Canis lupus ATP6V1E1 (Uncharacterized protein)

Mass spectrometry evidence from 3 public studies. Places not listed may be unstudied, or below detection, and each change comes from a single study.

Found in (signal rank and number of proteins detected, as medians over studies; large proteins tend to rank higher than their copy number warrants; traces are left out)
* SI-6 cells (Canis lupus familiaris with Influenza A virus)  #800 of 1300 (1 study)
* MDCK cells (Canis lupus familiaris with Influenza A virus)  #860 of 1300 (1 study)
* endothelial colony-forming cells  #2000 of 7200 (1 study)

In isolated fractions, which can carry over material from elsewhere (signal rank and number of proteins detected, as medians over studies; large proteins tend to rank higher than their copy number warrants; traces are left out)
* distal colon, mucus  #900 of 3600 (1 study)